40S ribosomal protein S24E, putative (Tb927.10.7340), Trypanosoma brucei

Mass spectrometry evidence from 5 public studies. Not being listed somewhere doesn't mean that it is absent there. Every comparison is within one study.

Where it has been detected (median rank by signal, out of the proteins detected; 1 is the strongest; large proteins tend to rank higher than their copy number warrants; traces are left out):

  cultured cells	no. 180 of 3600 (3 studies, 120 to 350)
  bloodstream form	no. 320 of 3900 (1 study)

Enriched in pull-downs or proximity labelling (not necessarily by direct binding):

  mNeonGreen-trap pull-downs from cryomilled procyclic Trypanosoma brucei cells; XRNA-mNeonGreen pull-down vs untagged wild-type cells: quantified only in XRNA bait (n=4)